Chloride intracellular channel protein 6 (CLIC6), Homo sapiens [Q96NY7]

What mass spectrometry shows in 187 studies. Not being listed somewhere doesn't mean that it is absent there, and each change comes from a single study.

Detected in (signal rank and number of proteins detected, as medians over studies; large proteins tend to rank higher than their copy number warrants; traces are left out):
- lung airway cells	rank 82 of 1500 (1 study)
- nasal epithelium ALI culture	rank 150 of 4300 (1 study)
- nasal epithelium ALI culture (Homo sapiens with Severe acute respiratory syndrome coronavirus 2)	rank 190 of 4300 (1 study)
- small airway	rank 390 of 2600 (1 study)
- upper respiratory tract swabs (Homo sapiens with Severe acute respiratory syndrome coronavirus 2)	rank 270 of 1200 (1 study)
- bronchoalveolar lavage fluid (Homo sapiens with Severe acute respiratory syndrome coronavirus 2)	rank 220 of 720 (1 study)
- honeycomb cyst airway	rank 500 of 3500 (1 study)
- bronchoalveolar lavage fluid	rank 360 of 1800 (5 studies, 280 to 1400)
- aortic smooth muscle cells	rank 680 of 5300 (1 study)
- intestinal organoid monolayers (Homo sapiens with microbial community)	rank 780 of 6300 (1 study)
- iPSC-derived retinal pigment epithelium	rank 970 of 7600 (1 study)
- SD-1 cells	rank 850 of 5700 (1 study)
- MDA-MB-415 cells	rank 720 of 4000 (1 study)
- HMC3 cells	rank 1100 of 8200 (1 study)
- placenta	rank 630 of 2500 (1 study)
- air-liquid interface bronchial epithelial cultures (Homo sapiens with Rhinovirus C)	rank 560 of 1900 (1 study)
- retinal pigment epithelium	rank 1100 of 7100 (1 study)
- OCI-AML3 cells	rank 740 of 2900 (1 study)
- tear fluid	rank 720 of 2700 (6 studies, 420 to 1200)
- uterine fluid	rank 710 of 2400 (1 study)
- esophagus	rank 1000 of 4700 (2 studies, 300 to 1700)
- tear fluid and conjunctival cells	rank 490 of 1100 (1 study)
- nasal secretions	rank 560 of 1400 (1 study)
- ocular surface	rank 640 of 1600 (1 study)
- lung tumor	rank 1100 of 4700 (5 studies, 570 to 1700)
- retina	rank 1000 of 4100 (2 studies, 430 to 1700)
- amniotic fluid	rank 730 of 1800 (1 study)
- brain organoids (Homo sapiens with Oropouche virus)	rank 1300 of 5200 (1 study)
- cartilage chondrocytes	rank 1000 of 3100 (1 study)
- iris	rank 1100 of 2800 (1 study)
- cerebral organoids	rank 1700 of 6100 (5 studies, 540 to 2400)
- lung microvascular endothelial cells	rank 1400 of 4600 (1 study)
- breast tumor	rank 1500 of 4900 (3 studies, 1200 to 2600)
- sputum	rank 920 of 1800 (2 studies, 300 to 1500)
- thyroid	rank 1000 of 2200 (1 study)
- meningioma	rank 1000 of 2100 (1 study)
- dermal interstitial fluid	rank 810 of 1300 (1 study)
- lung	rank 1300 of 3400 (7 studies, 550 to 3400)
- mammary epithelial and breast cancer cell lines	rank 1500 of 4300 (1 study)
- metastatic tumor	rank 1000 of 2100 (1 study)
- blood platelets	rank 1300 of 3000 (2 studies, 840 to 1700)
- gingival fibroblasts (Homo sapiens with Human alphaherpesvirus 1)	rank 1700 of 5200 (1 study)
- melanoma cells	rank 2100 of 7400 (1 study)
- alveolar type 2 epithelial cells	rank 1300 of 2600 (1 study)
- cortical organoids	rank 1600 of 4100 (2 studies, 1300 to 1800)
- choroid plexus organoids	rank 2000 of 6300 (1 study)
- colon organoids	rank 2300 of 7500 (1 study)
- left ventricle myocardium	rank 1400 of 2800 (1 study)
- mature monocyte-derived dendritic cells	rank 1700 of 3800 (1 study)
- MDA-MB-231 cells	rank 2200 of 6200 (17 studies, middle half 1900 to 2900)
- urinary bladder	rank 1900 of 4600 (1 study)
- teratoma	rank 1700 of 3400 (1 study)
- stem cell-derived islets	rank 2000 of 4700 (1 study)
- epithelium overlying fibroblastic foci	rank 1500 of 2500 (1 study)
- Panc-1 cells	rank 2500 of 6900 (2 studies, 580 to 4400)
- sperm	rank 2200 of 5000 (1 study)
- thyroid gland	rank 2000 of 4000 (1 study)
- lymphoblastoid cells	rank 1900 of 3600 (2 studies, 1800 to 2000)
- olfactory mucosa	rank 1800 of 3300 (1 study)
- bronchial epithelial cells	rank 1900 of 3700 (1 study)
- THP-1 macrophages	rank 2300 of 5200 (2 studies, 2100 to 2400)
- synovial membrane	rank 2700 of 7000 (1 study)
- articular chondrocytes	rank 2800 of 7200 (1 study)
- pancreatic tumor	rank 3100 of 8200 (2 studies, 3000 to 3100)
- DAOY cells	rank 2600 of 5900 (2 studies, 2600 to 2700)
- monocyte-derived mature dendritic cells	rank 2200 of 3900 (1 study)
- HFFF-TERT fibroblasts (Homo sapiens with Human betaherpesvirus 5)	rank 3100 of 7800 (1 study)
- HFFF-TERT fibroblasts (Homo sapiens with human cytomegalovirus)	rank 2700 of 5800 (1 study)
- NT2-D1 cells	rank 2500 of 4800 (1 study)
- pancreas	rank 2800 of 6200 (1 study)
- brainstem organoids	rank 2000 of 3000 (1 study)
- monocyte-derived mature dendritic cells (Homo sapiens with Human alphaherpesvirus 2)	rank 2300 of 3900 (1 study)
- Ishikawa cells	rank 2400 of 3900 (1 study)
- monocyte-derived mature dendritic cells (Homo sapiens with Human alphaherpesvirus 1)	rank 2400 of 3900 (1 study)
- hepatocyte-like cells	rank 2200 of 3300 (1 study)
- tumor	rank 3100 of 6200 (1 study)
- CHME3 cells	rank 2400 of 3800 (1 study)
- transplanted colon organoids	rank 3200 of 6700 (1 study)
- colon mucosa	rank 2600 of 4200 (1 study)
- mature monocyte-derived dendritic cells (Homo sapiens with human herpesvirus 2)	rank 2500 of 3800 (1 study)
- HCC1937 cells	rank 2700 of 4100 (1 study)
- colorectal tumor	rank 4300 of 10000 (1 study)
- embryoid bodies	rank 3800 of 7200 (1 study)
- T47D cells	rank 3100 of 4800 (3 studies, 2000 to 3500)
- RCC4 cells	rank 3600 of 6300 (1 study)
- synovial fibroblasts	rank 3500 of 6000 (1 study)
- hippocampus	rank 3300 of 5000 (2 studies, 3000 to 3500)
- luminal progenitor cells	rank 3600 of 5800 (1 study)
- ovarian tumor	rank 4100 of 7700 (2 studies, 2200 to 6000)
- MCF7 cells	rank 3400 of 5000 (6 studies, 740 to 5600)
- THP-1 cells	rank 3700 of 6000 (1 study)
- telencephalic organoids	rank 3800 of 5900 (1 study)
- Hs 578T cells	rank 3600 of 5500 (1 study)
- MRC-5 cells (Homo sapiens with Simian adenovirus Y25 with Severe acute respiratory syndrome coronavirus 2)	rank 3800 of 5900 (1 study)
- interventricular septum	rank 3600 of 5400 (1 study)
- right atrium	rank 3600 of 5200 (1 study)
- MRC-5 cells	rank 3900 of 5900 (1 study)
- breast	rank 4300 of 7300 (1 study)
- LM2 cells	rank 4400 of 7400 (1 study)
- induced hepatocytes	rank 4000 of 5900 (1 study)
- medulloblastoma	rank 4800 of 8200 (1 study)
- enteroids	rank 4200 of 6300 (1 study)
- MEG-01 cells	rank 4500 of 7400 (1 study)
- iPSC-derived cardiomyocytes	rank 4300 of 6500 (1 study)
- medulloblastoma tumor	rank 4800 of 8300 (1 study)
- SU.86.86 cells	rank 4700 of 7900 (1 study)
- BE(2)-C cells	rank 4700 of 7400 (1 study)
- A2780 cells	rank 4900 of 7600 (2 studies, 4700 to 5100)
- ARPE-19 cells	rank 5300 of 8300 (1 study)
- MFM223 and MDA-MB-231 cells	rank 4800 of 6900 (1 study)
- iPSC-derived macrophages	rank 5600 of 9100 (1 study)
- SH-SY5Y cells	rank 5100 of 7500 (1 study)
- LX-2 cells	rank 5000 of 7300 (2 studies, 5000 to 5100)
- PSN1 cells	rank 6100 of 8900 (1 study)

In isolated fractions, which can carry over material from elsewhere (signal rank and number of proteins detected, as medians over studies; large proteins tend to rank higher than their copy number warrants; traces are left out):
- retinal pigment epithelium, mitochondria-enriched fraction	rank 38 of 4100 (1 study)
- retina, lysis buffer extract	rank 66 of 4400 (1 study)
- retina, RIPA buffer extract	rank 110 of 4600 (1 study)
- bronchoalveolar lavage fluid, depleted of abundant proteins	rank 240 of 1700 (1 study)
- stomach, ultrafiltrate below 10 kDa	rank 250 of 1700 (1 study)
- bronchial epithelial cells, mucus	rank 380 of 4000 (1 study)
- nasal epithelial cells, mucus	rank 380 of 4000 (1 study)
- hippocampus, lysis buffer extract	rank 630 of 4300 (1 study)
- amniotic fluid, extracellular vesicles	rank 550 of 2600 (2 studies, 330 to 770)
- MDA-MB-231 cells, cytosol	rank 1000 of 4200 (1 study)
- hippocampus, RIPA buffer extract	rank 1100 of 4200 (1 study)

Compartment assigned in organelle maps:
- cytosol, including cytoskeleton	HCC827 cells
- cytosol	HEK293 cells

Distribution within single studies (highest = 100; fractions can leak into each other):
- T47D cells 100, MDA-MB-157 cells 16, HCC1419 cells 10, HCC1143 cells 8, down to HCC38 cells 7
- MDA-MB-231 cells 100, SUM185PE cells 14, HCC1937 cells 14, MDA-MB-468 cells 13, down to HCC2157 cells 10
- SD-1 cells 100, SET-2 cells 4, SKM-1 cells 4, OCI-AML5 cells 3, down to Mono-Mac-6 cells 1

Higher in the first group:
- term vs second trimester gestation, in extracellular vesicles isolated from human amniotic fluid: 2.3-fold (n=6)
- EBV infection (4 days) vs uninfected, in primary B cells isolated from human peripheral blood and cultured: 1.7-fold (n=3)
- EBV infection (7 days) vs uninfected, in primary B cells isolated from human peripheral blood and cultured: 3-fold (n=3)
- EBV infection (14 days) vs uninfected, in primary B cells isolated from human peripheral blood and cultured: 8.7-fold (n=3)
- EBV infection (28 days) vs uninfected, in primary B cells isolated from human peripheral blood and cultured: 23-fold (n=3)
- rosiglitazone vs solvent control, in adipocytes differentiated in culture from stromal vascular fraction cells of human subcutaneous adipose tissue: 3.9-fold (n=7)
- embryoid bodies vs iPSCs, in embryoid bodies differentiated from human hi12 iPSCs vs human hi12 induced pluripotent stem cells: 7.4-fold (n=3)
- embryoid body differentiation vs undifferentiated stem cells, in embryoid bodies differentiated from human H9 embryonic stem cells vs human H9 embryonic stem cells: 2.6-fold (n=3)
- embryoid body differentiation vs undifferentiated stem cells, in embryoid bodies differentiated from human HS980 embryonic stem cells vs human HS980 embryonic stem cells: 1.3-fold (n=3)
- ulcer edge vs paired non-involved tissue, in ileal biopsies from patients with Crohn's disease: 2.2-fold (n=8)
- induced hepatocytes vs iPSCs, both control, in induced hepatocytes differentiated from human iPSCs in culture vs human induced pluripotent stem cells: 16-fold (n=5)
- day 1 vs day 0 of neuronal differentiation, in H9 human embryonic stem cells differentiating into induced neurons by NGN2 induction: 2.1-fold (n=2)
- day 2 vs day 0 of neuronal differentiation, in H9 human embryonic stem cells differentiating into induced neurons by NGN2 induction: 2.1-fold (n=2)
- day 4 vs day 0 of neuronal differentiation, in H9 human embryonic stem cells differentiating into induced neurons by NGN2 induction: 1.3-fold (n=2)
- day 4 of differentiation vs day 0 iPSCs, in human Ff-I01 iPSCs differentiated into hepatocyte-like cells in 2D culture: 3.3-fold (n=2)
- day 17 of differentiation vs day 0 iPSCs, in human Ff-I01 iPSCs differentiated into hepatocyte-like cells in 2D culture: 4.9-fold (n=2)
- day 21 of differentiation vs day 0 iPSCs, in human Ff-I01 iPSCs differentiated into hepatocyte-like cells in 2D culture: 11-fold (n=3)
- basal-out suspension culture vs Matrigel culture, both in differentiation medium for 6 days, in human jejunal enteroids derived from adult stem cells: 3.2-fold (n=4)
- apical-out suspension culture vs Matrigel culture, both in differentiation medium for 6 days, in human jejunal enteroids derived from adult stem cells: 2.7-fold (n=4)
- imatinib-resistant ImR vs parental K562, both drug-free, in human K562 chronic myeloid leukemia cells and their imatinib-resistant derivative ImR: 1.6-fold (n=4)
- alcohol-related cirrhosis vs healthy liver, in RIPA-soluble protein fraction of human liver tissue: 5.3-fold (n=11)
- lung adenocarcinoma vs matched adjacent normal lung, in surgically resected lung tissue from lung adenocarcinoma patients: 3-fold (n=22)
- lung adenocarcinoma vs squamous cell carcinoma, in formalin-fixed paraffin-embedded non-small cell lung cancer tissue: 7-fold (n=14)
- palbociclib (7 days) vs DMSO, in serum-containing medium, in human MDA-MB-231 breast cancer cells: 1.9-fold (n=2)
- palbociclib (7 days) vs DMSO, serum-free medium for the last 24 h, in human MDA-MB-231 breast cancer cells: 1.8-fold (n=3)
- palbociclib (7 days) vs DMSO, in serum-free culture medium of human MDA-MB-231 breast cancer cells: 1.6-fold (n=3)
- MDA-MB-231 triple-negative breast cancer cells vs non-tumorigenic MCF-10A cells, in human MDA-MB-231 breast cancer cells vs human MCF-10A breast epithelial cells: 10-fold (n=9)
- TGFb1 (20 ng/ml, 5 h) vs untreated, both with SETDB1 knockdown, in conditioned medium of immortalized Duchenne muscular dystrophy human myotubes: 4.2-fold (n=3)
- DOT1L inhibitor plus EZH2 inhibitor vs DMSO, in human OCI-Ly18 diffuse large B cell lymphoma cells: 2.8-fold (n=4)
- 10 µM TCBPA vs DMSO (4 days), in in vitro differentiated human SGBS adipocytes: 3.7-fold (n=4)

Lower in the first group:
- prototypic OROV BeAn infection vs mock, in brain organoids derived from human induced pluripotent stem cells: 8.5-fold (n=3)
- novel reassortant OROV infection vs mock, in brain organoids derived from human induced pluripotent stem cells: 13-fold (n=3)
- ancestral SARS-CoV-2 (7 days) vs not infected, in human Calu-3 lung adenocarcinoma cells: 1.3-fold (n=3)
- alpha variant SARS-CoV-2 (7 days) vs not infected, in human Calu-3 lung adenocarcinoma cells: 1.4-fold (n=3)
- differentiated cells vs stem cells, in differentiated epithelial cells of human colon organoids grown in vitro vs stem cells of human colon organoids grown in vitro: 1.9-fold (n=3)
- FBL knockdown vs scrambled control, 96 h, in cultured human cells: 1.4-fold (n=3)
- STM METTL3 inhibitor vs DMSO, in cultured human cells: 1.3-fold (n=4)
- MG132 (from 2 h after infection) vs no MG132, in vaccinia virus infection at 12 h, in human HFFF-TERT fibroblasts: 1.5-fold (n=3)
- PLD3 knockout vs wild type, in human HMC3 microglia cells: 2-fold (n=3)
- day 6 vs day 0 of neuronal differentiation, in H9 human embryonic stem cells differentiating into induced neurons by NGN2 induction: 1.5-fold (n=2)
- day 8 vs day 0 of neuronal differentiation, in H9 human embryonic stem cells differentiating into induced neurons by NGN2 induction: 1.6-fold (n=2)
- day 10 vs day 0 of neuronal differentiation, in H9 human embryonic stem cells differentiating into induced neurons by NGN2 induction: 1.6-fold (n=2)
- day 12 vs day 0 of neuronal differentiation, in H9 human embryonic stem cells differentiating into induced neurons by NGN2 induction: 2.2-fold (n=2)
- day 11 of differentiation vs day 0 iPSCs, in human Ff-I01 iPSCs differentiated into hepatocyte-like cells in 2D culture: 2.2-fold (n=3)
- fibrotic uninvolved airways vs non-fibrotic control airways, in airway cells laser-microdissected from human lung tissue sections: 4.1-fold (n=6)
- fibrotic honeycomb airways vs non-fibrotic control airways, in airway cells laser-microdissected from human lung tissue sections: 2.6-fold (n=6)
- squamous cell carcinoma vs adenocarcinoma, in early-stage non-small cell lung cancer tumours: 2-fold (n=32)
- large cell carcinoma vs adenocarcinoma, in early-stage non-small cell lung cancer tumours: 1.9-fold (n=22)
- 3T3-L1A-derived extracellular vesicles (2 µg/ml, 48 h) vs untreated, in human MCF-7 breast cancer cells: 4.2-fold (n=9)
- actinomycin D (18 h) vs untreated, in human MDA-MB-231 breast cancer cells: 2-fold (n=5)
- CX-5461 (18 h) vs untreated, in human MDA-MB-231 breast cancer cells: 1.6-fold (n=5)
- BMH-21 (18 h) vs untreated, in human MDA-MB-231 breast cancer cells: 1.6-fold (n=5)
- day 59 duct-like organoids vs day 13 pancreatic progenitors, in pancreatic cells differentiated in vitro from human embryonic stem cell line HUES8: 5.5-fold (n=3)
- 4 days vs 0 min of differentiation, in human pluripotent stem cells differentiating into cerebral organoids: 1.7-fold (n=4)

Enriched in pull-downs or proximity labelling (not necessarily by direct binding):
- nanoparticle set B enrichment vs no nanoparticles, in human cerebrospinal fluid peptides in the flow-through of mixed-mode anion exchange glycopeptide enrichment: quantified only in Nanoparticle B (n=2)

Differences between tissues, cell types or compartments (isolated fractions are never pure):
- primary adipocytes vs stromal vascular fraction, in Homo sapiens: 2.7-fold higher (n=7)
- FOXJ1-positive vs FOXJ1-negative epithelium, in laser-microdissected epithelial cells from human fallopian tube lesions and high-grade serous carcinoma: 2.5-fold higher (n=25)
- MCF-7 vs HEK293 cells, in Homo sapiens: 1.9-fold higher (n=3)
- visceral vs subcutaneous adipose tissue, in Homo sapiens: 2.1-fold lower (n=32)
- whole adipose tissue vs stromal vascular fraction, in Homo sapiens: 5.2-fold higher (n=7)

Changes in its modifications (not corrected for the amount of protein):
- S293 phosphorylation (Q96NY7): advanced heart failure vs non-failing control, in left ventricle myocardium of adult humans: 2.6-fold lower (n=8)